Membrane lipids of vemurafenib-resistant versus parental human A375 melanoma cells

A375 is a human melanoma cell line carrying the BRAF V600E mutation. A vemurafenib-resistant derivative (A375-VR) was compared with the parental line, with both given DMSO vehicle for 8 hours. Cell pellets were extracted in methanol and analysed by reversed-phase LC-MS in positive ion mode. Acquired resistance to BRAF inhibitors in melanoma has been linked to greater fatty acid oxidation and to changes in how polyunsaturated fatty acids are built into membrane phospholipids.

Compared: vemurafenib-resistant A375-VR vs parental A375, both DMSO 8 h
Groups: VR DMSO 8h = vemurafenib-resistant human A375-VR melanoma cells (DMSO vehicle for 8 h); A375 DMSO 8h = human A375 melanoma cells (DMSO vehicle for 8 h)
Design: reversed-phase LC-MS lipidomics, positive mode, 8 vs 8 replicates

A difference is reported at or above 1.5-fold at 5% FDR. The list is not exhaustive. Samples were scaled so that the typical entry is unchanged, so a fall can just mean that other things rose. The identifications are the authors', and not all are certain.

Of 347 compounds tested, 1 was higher and none lower in “VR DMSO 8h” than in “A375 DMSO 8h”.

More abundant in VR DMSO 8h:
PC 42:6	3.3×, 8/8 agree

PC 42:6, higher in the resistant cells, is a phosphatidylcholine with six double bonds across its two acyl chains, so at least one chain is polyunsaturated. It is annotated only at the sum-composition level, which means the individual acyl chains are not resolved.